**SLC5A7, High affinity choline transporter 1 in Homo sapiens**

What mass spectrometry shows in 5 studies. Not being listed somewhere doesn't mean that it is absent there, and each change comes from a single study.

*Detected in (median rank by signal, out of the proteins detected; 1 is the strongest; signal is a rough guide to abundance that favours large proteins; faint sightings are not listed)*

- iPSC-derived neurons: no. 3300 of 7500 (2 studies, 2700 to 3900)
- pheochromocytoma cells: no. 2400 of 3600 (1 study)
- iPSC-derived dopaminergic neurons: no. 5200 of 8800 (1 study)

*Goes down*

- differentiation for 10 days vs undifferentiated, wild type [human SH-SY5Y neuroblastoma cells]: 1.9× (n=3)